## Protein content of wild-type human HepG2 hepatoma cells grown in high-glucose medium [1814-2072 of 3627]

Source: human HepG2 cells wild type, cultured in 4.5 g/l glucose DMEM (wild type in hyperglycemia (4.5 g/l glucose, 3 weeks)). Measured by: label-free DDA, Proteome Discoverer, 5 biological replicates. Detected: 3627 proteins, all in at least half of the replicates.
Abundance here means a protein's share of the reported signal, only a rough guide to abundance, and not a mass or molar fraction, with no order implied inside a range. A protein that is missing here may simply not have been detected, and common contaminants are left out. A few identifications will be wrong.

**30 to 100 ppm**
Actin-related protein 2 (ACTR2) [P61160]; ADP-ribosylhydrolase ARH3 (ADPRS) [Q9NX46]; Ferroptosis suppressor protein 1 (AIFM2) [Q9BRQ8]; Annexin A7 (ANXA7) [P20073]; Rho GTPase-activating protein 1 (ARHGAP1) [Q07960]; ADP-ribosylation factor-like protein 8B (ARL8B) [Q9NVJ2]; Biogenesis of lysosome-related organelles complex 1 subunit 3 (BLOC1S3) [Q6QNY0]; Charged multivesicular body protein 1a (CHMP1A) [Q9HD42]; COP9 signalosome complex subunit 4 (COPS4) [Q9BT78]; Cytochrome c oxidase subunit 7A2-like, mitochondrial (COX7A2L) [O14548]; Adapter molecule crk (CRK) [P46108]; Casein kinase II subunit alpha' (CSNK2A2) [P19784]; Cleavage stimulation factor subunit 1 (CSTF1) [Q05048]; Catenin alpha-1 (CTNNA1) [P35221]; Protein CutA (CUTA) [O60888]; Cytochrome b-245 light chain (CYBA) [P13498]; Probable ATP-dependent RNA helicase DDX6 (DDX6) [P26196]; Exosome complex exonuclease RRP44 (DIS3) [Q9Y2L1].
Dolichol-phosphate mannosyltransferase subunit 1 (DPM1) [O60762]; Evolutionarily conserved signaling intermediate in Toll pathway, mitochondrial (ECSIT) [Q9BQ95]; Elongin-C (ELOC) [Q15369]; ER membrane protein complex subunit 2 (EMC2) [Q15006]; Protein enabled homolog (ENAH) [Q8N8S7]; Ephrin type-A receptor 2 (EPHA2) [P29317]; Fibronectin type III domain-containing protein 3B (FNDC3B) [Q53EP0]; ATPase GET3 (GET3) [O43681]; Gap junction beta-1 protein (GJB1) [P08034]; Beta-hexosaminidase subunit alpha (HEXA) [P06865]; Histamine N-methyltransferase (HNMT) [P50135]; Heterogeneous nuclear ribonucleoprotein H2 (HNRNPH2) [P55795]; Heat shock 70 kDa protein 4L (HSPA4L) [O95757]; Interleukin-1 receptor-associated kinase 1 (IRAK1) [P51617]; Glutathione S-transferase LANCL1 (LANCL1) [O43813]; Lipopolysaccharide-responsive and beige-like anchor protein (LRBA) [P50851]; Leucine-rich repeat flightless-interacting protein 1 (LRRFIP1) [Q32MZ4]; Cell growth-regulating nucleolar protein (LYAR) [Q9NX58].
Helicase MOV-10 (MOV10) [Q9HCE1]; Large ribosomal subunit protein uL18m (MRPL18) [Q9H0U6]; Small ribosomal subunit protein mS25 (MRPS25) [P82663]; Small ribosomal subunit protein mS33 (MRPS33) [Q9Y291]; Small ribosomal subunit protein bS6m (MRPS6) [P82932]; Nucleolar complex protein 2 homolog (NOC2L) [Q9Y3T9]; Neuroplastin (NPTN) [Q9Y639]; Ribosyldihydronicotinamide dehydrogenase [quinone] (NQO2) [P16083]; Prolyl 4-hydroxylase subunit alpha-2 (P4HA2) [O15460]; Platelet-activating factor acetylhydrolase IB subunit alpha2 (PAFAH1B2) [P68402]; 2',5'-phosphodiesterase 12 (PDE12) [Q6L8Q7]; Peptidyl-prolyl cis-trans isomerase H (PPIH) [O43447]; Protein phosphatase 1 regulatory subunit 7 (PPP1R7) [Q15435]; PC4 and SFRS1-interacting protein (PSIP1) [O75475]; 26S proteasome non-ATPase regulatory subunit 10 (PSMD10) [O75832]; Queuosine 5'-phosphate N-glycosylase/hydrolase (QNG1) [Q5T6V5]; Queuine tRNA-ribosyltransferase catalytic subunit 1 (QTRT1) [Q9BXR0]; Ras-related protein Rab-5B (RAB5B) [P61020].
RNA-binding protein 12 (RBM12) [Q9NTZ6]; Pre-mRNA-splicing factor RBM22 (RBM22) [Q9NW64]; Ribonuclease inhibitor (RNH1) [P13489]; Replication protein A 70 kDa DNA-binding subunit (RPA1) [P27694]; Large ribosomal subunit protein eL34 (RPL34) [P49207]; Large ribosomal subunit protein eL43 (RPL37A) [P61513]; Ribosomal RNA-processing protein 8 (RRP8) [O43159]; Secretory carrier-associated membrane protein 2 (SCAMP2) [O15127]; NAD-dependent protein deacylase sirtuin-5, mitochondrial (SIRT5) [Q9NXA8]; Structural maintenance of chromosomes protein 6 (SMC6) [Q96SB8]; Sorbin and SH3 domain-containing protein 1 (SORBS1) [Q9BX66]; Squalene monooxygenase (SQLE) [Q14534]; Serine/threonine-protein kinase 26 (STK26) [Q9P289]; ATP-dependent RNA helicase SUPV3L1, mitochondrial (SUPV3L1) [Q8IYB8]; Translational activator of cytochrome c oxidase 1 (TACO1) [Q9BSH4]; Transcription initiation factor TFIID subunit 7 (TAF7) [Q15545]; Protein TFG (TFG) [Q92734]; Target of Myb1 membrane trafficking protein (TOM1) [O60784].
Vesicle-associated membrane protein 8 (VAMP8) [Q9BV40]; DNA repair protein XRCC1 (XRCC1) [P18887]; ATP-dependent zinc metalloprotease YME1L1 (YME1L1) [Q96TA2].

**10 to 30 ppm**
Aladin (AAAS) [Q9NRG9]; L-aminoadipate-semialdehyde dehydrogenase-phosphopantetheinyl transferase (AASDHPPT) [Q9NRN7]; Putative protein-lysine deacylase ABHD14B (ABHD14B) [Q96IU4]; Acyl-coenzyme A thioesterase 8 (ACOT8) [O14734]; Peroxisomal acyl-coenzyme A oxidase 2 (ACOX2) [Q99424]; Actin-related protein 5 (ACTR5) [Q9H9F9]; Acylglycerol kinase, mitochondrial (AGK) [Q53H12]; LIM domain-containing protein ajuba (AJUBA) [Q96IF1]; A-kinase anchor protein 8 (AKAP8) [O43823]; Mitochondrial 10-formyltetrahydrofolate dehydrogenase (ALDH1L2) [Q3SY69]; Dolichyl-phosphate beta-glucosyltransferase (ALG5) [Q9Y673]; Acidic leucine-rich nuclear phosphoprotein 32 family member E (ANP32E) [Q9BTT0]; AP-2 complex subunit alpha-1 (AP2A1) [O95782]; AP-3 complex subunit sigma-1 (AP3S1) [Q92572]; Apolipoprotein L2 (APOL2) [Q9BQE5]; MICOS complex subunit MIC26 (APOO) [Q9BUR5]; MICOS complex subunit MIC27 (APOOL) [Q6UXV4]; DCC-interacting protein 13-alpha (APPL1) [Q9UKG1]; Arginase-2, mitochondrial (ARG2) [P78540]; ADP-ribosylation factor-like protein 6-interacting protein 6 (ARL6IP6) [Q8N6S5]; Actin-related protein 2/3 complex subunit 2 (ARPC2) [O15144]; Arylsulfatase B (ARSB) [P15848]; Arylsulfatase L (ARSL) [P51690].
Isoaspartyl peptidase/L-asparaginase (ASRGL1) [Q7L266]; Branched-chain-amino-acid aminotransferase, cytosolic (BCAT1) [P54687]; BRCA2 and CDKN1A-interacting protein (BCCIP) [Q9P287]; Coiled-coil domain-containing protein 86 (CCDC86) [Q9H6F5]; Parafibromin (CDC73) [Q6P1J9]; CUGBP Elav-like family member 1 (CELF1) [Q92879]; Ceramide synthase 2 (CERS2) [Q96G23]; Charged multivesicular body protein 4b (CHMP4B) [Q9H444]; Chromatin accessibility complex protein 1 (CHRAC1) [Q9NRG0]; Claudin-6 (CLDN6) [P56747]; N-acylneuraminate cytidylyltransferase (CMAS) [Q8NFW8]; Ubiquinone biosynthesis monooxygenase COQ6, mitochondrial (COQ6) [Q9Y2Z9]; Ubiquinone biosynthesis protein COQ9, mitochondrial (COQ9) [O75208]; Copine-3 (CPNE3) [O75131]; Cold shock domain-containing protein E1 (CSDE1) [O75534]; Cystatin-C (CST3) [P01034]; ATP-dependent RNA helicase DDX3Y (DDX3Y) [O15523]; Pre-mRNA-splicing factor ATP-dependent RNA helicase PRP16 (DHX38) [Q92620]; Zinc finger protein ubi-d4 (DPF2) [Q92785]; Dihydropyrimidinase (DPYS) [Q14117]; Destrin (DSTN) [P60981]; Cytoplasmic dynein 1 light intermediate chain 1 (DYNC1LI1) [Q9Y6G9]; Elongator complex protein 1 (ELP1) [O95163].
Bifunctional epoxide hydrolase 2 (EPHX2) [P34913]; Exosome complex component RRP46 (EXOSC5) [Q9NQT4]; Exosome complex component RRP45 (EXOSC9) [Q06265]; Protein FAM114A2 (FAM114A2) [Q9NRY5]; Protein FAM8A1 (FAM8A1) [Q9UBU6]; Adrenodoxin, mitochondrial (FDX1) [P10109]; Fermitin family homolog 2 (FERMT2) [Q96AC1]; FAD synthase (FLAD1) [Q8NFF5]; Filamin-C (FLNC) [Q14315]; FAD-dependent oxidoreductase domain-containing protein 1 (FOXRED1) [Q96CU9]; GA-binding protein subunit beta-1 (GABPB1) [Q06547]; 1,4-alpha-glucan-branching enzyme (GBE1) [Q04446]; Glutaredoxin-1 (GLRX) [P35754]; Mannose-1-phosphate guanylyltransferase regulatory subunit alpha (GMPPA) [Q96IJ6]; GMP reductase 2 (GMPR2) [Q9P2T1]; Golgi SNAP receptor complex member 1 (GOSR1) [O95249]; Growth factor receptor-bound protein 2 (GRB2) [P62993]; Gelsolin (GSN) [P06396]; GTP-binding protein 4 (GTPBP4) [Q9BZE4]; Putative GTP-binding protein 6 (GTPBP6) [O43824]; GDH/6PGL endoplasmic bifunctional protein (H6PD) [O95479]; Haloacid dehalogenase-like hydrolase domain-containing protein 3 (HDHD3) [Q9BSH5]; Heme-binding protein 2 (HEBP2) [Q9Y5Z4].
Heme oxygenase 1 (HMOX1) [P09601]; 4-hydroxyphenylpyruvate dioxygenase (HPD) [P32754]; Heparan sulfate 2-O-sulfotransferase 1 (HS2ST1) [Q7LGA3]; Importin-4 (IPO4) [Q8TEX9]; Immunity-related GTPase family Q protein (IRGQ) [Q8WZA9]; Insulin receptor substrate 1 (IRS1) [P35568]; Iron-sulfur cluster assembly enzyme ISCU (ISCU) [Q9H1K1]; Pre-mRNA-splicing factor ISY1 homolog (ISY1) [Q9ULR0]; Importin subunit alpha-7 (KPNA6) [O60684]; Lysosome-associated membrane glycoprotein 1 (LAMP1) [P11279]; Lysosome-associated membrane glycoprotein 2 (LAMP2) [P13473]; Inner nuclear membrane protein Man1 (LEMD3) [Q9Y2U8]; Lipoma-preferred partner (LPP) [Q93052]; U6 snRNA-associated Sm-like protein LSm7 (LSM7) [Q9UK45]; Leukotriene A-4 hydrolase (LTA4H) [P09960]; Leucine zipper protein 1 (LUZP1) [Q86V48]; ADP-ribose glycohydrolase MACROD1 (MACROD1) [Q9BQ69]; Mitotic spindle assembly checkpoint protein MAD1 (MAD1L1) [Q9Y6D9]; Dual specificity mitogen-activated protein kinase kinase 2 (MAP2K2) [P36507]; Microtubule-associated serine/threonine-protein kinase 2 (MAST2) [Q6P0Q8]; Muscleblind-like protein 1 (MBNL1) [Q9NR56]; DNA replication licensing factor MCM5 (MCM5) [P33992]; Calcium uniporter protein, mitochondrial (MCU) [Q8NE86].
Midasin (MDN1) [Q9NU22]; Corrinoid adenosyltransferase MMAB (MMAB) [Q96EY8]; Small ribosomal subunit protein bS16m (MRPS16) [Q9Y3D3]; Small ribosomal subunit protein uS2m (MRPS2) [Q9Y399]; DNA mismatch repair protein Msh2 (MSH2) [P43246]; DNA mismatch repair protein Msh6 (MSH6) [P52701]; Metaxin-1 (MTX1) [Q13505]; Myosin-14 (MYH14) [Q7Z406]; Gamma-soluble NSF attachment protein (NAPG) [Q99747]; Nuclear cap-binding protein subunit 2 (NCBP2) [P52298]; NADH dehydrogenase [ubiquinone] 1 alpha subcomplex subunit 6 (NDUFA6) [P56556]; NADH dehydrogenase [ubiquinone] 1 alpha subcomplex assembly factor 4 (NDUFAF4) [Q9P032]; Neudesin (NENF) [Q9UMX5]; ADP-ribose pyrophosphatase, mitochondrial (NUDT9) [Q9BW91]; FMR1-interacting protein NUFIP2 (NUFIP2) [Q7Z417]; Nuclear pore complex protein Nup160 (NUP160) [Q12769]; RNA polymerase II-associated factor 1 homolog (PAF1) [Q8N7H5]; Choline-phosphate cytidylyltransferase A (PCYT1A) [P49585]; Pyruvate dehydrogenase phosphatase regulatory subunit, mitochondrial (PDPR) [Q8NCN5]; Sister chromatid cohesion protein PDS5 homolog A (PDS5A) [Q29RF7]; Prefoldin subunit 2 (PFDN2) [Q9UHV9]; Profilin-2 (PFN2) [P35080]; DNA-directed RNA polymerases I and III subunit RPAC2 (POLR1D) [P0DPB6].
Peptidyl-prolyl cis-trans isomerase E (PPIE) [Q9UNP9]; Serine/threonine-protein phosphatase PP1-gamma catalytic subunit (PPP1CC) [P36873]; Nuclear inhibitor of protein phosphatase 1 (PPP1R8) [Q12972]; Proline-rich protein PRCC (PRCC) [Q92733]; Interferon-inducible double-stranded RNA-dependent protein kinase activator A (PRKRA) [O75569]; Protein PRRC1 (PRRC1) [Q96M27]; Prostasin (PRSS8) [Q16651]; Proteasome subunit beta type-7 (PSMB7) [Q99436]; 26S proteasome non-ATPase regulatory subunit 9 (PSMD9) [O00233]; Tyrosine-protein phosphatase non-receptor type 1 (PTPN1) [P18031]; Ras-related protein Rab-5A (RAB5A) [P20339]; Prenylated Rab acceptor protein 1 (RABAC1) [Q9UI14]; Double-strand-break repair protein rad21 homolog (RAD21) [O60216]; E3 ubiquitin-protein ligase RBBP6 (RBBP6) [Q7Z6E9]; RNA-binding protein 42 (RBM42) [Q9BTD8]; Retinol dehydrogenase 11 (RDH11) [Q8TC12]; Replication factor C subunit 5 (RFC5) [P40937]; Rho-related GTP-binding protein RhoG (RHOG) [P84095]; Telomere-associated protein RIF1 (RIF1) [Q5UIP0]; Ribose-5-phosphate isomerase (RPIA) [P49247]; Regulation of nuclear pre-mRNA domain-containing protein 1A (RPRD1A) [Q96P16]; Ras-related protein R-Ras2 (RRAS2) [P62070]; Ribosomal RNA processing protein 1 homolog A (RRP1) [P56182].
RRP12-like protein (RRP12) [Q5JTH9]; U3 small nucleolar RNA-interacting protein 2 (RRP9) [O43818]; Probable ribosome biogenesis protein RLP24 (RSL24D1) [Q9UHA3]; Stearoyl-CoA desaturase (SCD) [O00767]; Sex comb on midleg-like protein 2 (SCML2) [Q9UQR0]; Secernin-1 (SCRN1) [Q12765]; Signal peptidase complex catalytic subunit SEC11C (SEC11C) [Q9BY50]; Protein SEC13 homolog (SEC13) [P55735]; Selenide, water dikinase 1 (SEPHS1) [P49903]; Shootin-1 (SHTN1) [A0MZ66]; Electrogenic aspartate/glutamate antiporter SLC25A12, mitochondrial (SLC25A12) [O75746]; Mitochondrial adenyl nucleotide antiporter SLC25A24 (SLC25A24) [Q6NUK1]; Stromal membrane-associated protein 2 (SMAP2) [Q8WU79]; Survival motor neuron protein (SMN1) [Q16637]; Beta-2-syntrophin (SNTB2) [Q13425]; START domain-containing protein 10 (STARD10) [Q9Y365]; Signal transducer and activator of transcription 1-alpha/beta (STAT1) [P42224]; Syntaxin-binding protein 3 (STXBP3) [O00186]; Tapasin (TAPBP) [O15533]; FAST kinase domain-containing protein 4 (TBRG4) [Q969Z0]; THO complex subunit 2 (THOC2) [Q8NI27]; THUMP domain-containing protein 1 (THUMPD1) [Q9NXG2]; Mitochondrial import inner membrane translocase subunit Tim9 (TIMM9) [Q9Y5J7].
Transmembrane 9 superfamily member 1 (TM9SF1) [O15321]; Transmembrane protein 126A (TMEM126A) [Q9H061]; Transmembrane protein 209 (TMEM209) [Q96SK2]; 182 kDa tankyrase-1-binding protein (TNKS1BP1) [Q9C0C2]; TP53-binding protein 1 (TP53BP1) [Q12888]; Trafficking protein particle complex subunit 8 (TRAPPC8) [Q9Y2L5]; Multifunctional methyltransferase subunit TRM112-like protein (TRMT112) [Q9UI30]; Pre-rRNA-processing protein TSR1 homolog (TSR1) [Q2NL82]; Thioredoxin reductase 2, mitochondrial (TXNRD2) [Q9NNW7]; Ubiquitin-conjugating enzyme E2 L3 (UBE2L3) [P68036]; UbiA prenyltransferase domain-containing protein 1 (UBIAD1) [Q9Y5Z9]; Ufm1-specific protease 2 (UFSP2) [Q9NUQ7]; U3 small nucleolar RNA-associated protein 4 homolog (UTP4) [Q969X6]; U3 small nucleolar RNA-associated protein 6 homolog (UTP6) [Q9NYH9]; Visinin-like protein 1 (VSNL1) [P62760]; Ribosome biogenesis protein WDR12 (WDR12) [Q9GZL7]; Methylosome protein WDR77 (WDR77) [Q9BQA1]; Pre-mRNA-splicing factor SYF1 (XAB2) [Q9HCS7]; YTH domain-containing protein 1 (YTHDC1) [Q96MU7]; Zinc finger CCCH domain-containing protein 11A (ZC3H11A) [O75152]; Zinc finger protein 638 (ZNF638) [Q14966]; E3 ubiquitin-protein ligase ZNRF3 (ZNRF3) [Q9ULT6]; Zinc finger Ran-binding domain-containing protein 2 (ZRANB2) [O95218].